Title: Cog6 – Conserved oligomeric Golgi complex subunit 6, Drosophila melanogaster

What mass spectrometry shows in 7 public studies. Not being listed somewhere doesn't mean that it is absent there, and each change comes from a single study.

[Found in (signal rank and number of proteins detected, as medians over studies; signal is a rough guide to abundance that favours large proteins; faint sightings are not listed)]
S2R+ cells [no. 2000 of 4200 (1 study)]
midgut [no. 1500 of 2400 (1 study)]
testis [no. 3800 of 5700 (1 study)]
prepupa [no. 4600 of 6900 (1 study)]

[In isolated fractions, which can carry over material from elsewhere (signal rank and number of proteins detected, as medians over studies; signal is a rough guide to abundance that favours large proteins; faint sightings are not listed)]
S2 cells, lipid droplets [no. 1100 of 4100 (1 study)]

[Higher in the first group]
dissected guts of adult female Drosophila melanogaster | P. entomophila infection (16 h) vs uninfected | 2.7× (n=5)

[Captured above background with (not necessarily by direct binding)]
anti-GFP pull-downs from salivary glands of third instar Drosophila melanogaster larvae | MIM-Emerald pull-down vs yw control pull-down | 4.7× (n=4)